Netrin receptor UNC5 (I79_005485), Cricetulus griseus

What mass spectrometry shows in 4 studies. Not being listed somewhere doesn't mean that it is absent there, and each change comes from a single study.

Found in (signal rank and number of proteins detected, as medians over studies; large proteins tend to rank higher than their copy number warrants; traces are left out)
CHO-K1 cells [rank 900 of 4400 (3 studies, 590 to 1300)]
CHO-K1GS cells [rank 960 of 4700 (1 study)]

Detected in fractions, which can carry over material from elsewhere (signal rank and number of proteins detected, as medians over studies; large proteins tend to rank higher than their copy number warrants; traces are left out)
CHO-K1 cells, microvesicles [rank 84 of 300 (1 study)]

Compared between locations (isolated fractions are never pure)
small extracellular vesicles vs microvesicles, logarithmic phase, in Cricetulus griseus CHO-K1 cells: quantified only in MV log phase (n=2)